# Macaca fascicularis ATP2B2 – Calcium-transporting ATPase

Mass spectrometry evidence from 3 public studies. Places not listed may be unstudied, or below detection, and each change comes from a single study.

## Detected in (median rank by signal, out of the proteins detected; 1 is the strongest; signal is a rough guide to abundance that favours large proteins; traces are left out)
• cerebral cortex  no. 95 of 5300 (1 study)
• spinal cord  no. 190 of 5200 (1 study)
• liver  no. 1700 of 4300 (1 study)

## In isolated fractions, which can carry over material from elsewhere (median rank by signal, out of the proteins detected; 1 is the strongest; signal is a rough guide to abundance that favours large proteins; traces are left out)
• cerebral cortex, synaptosomes  no. 210 of 7900 (1 study)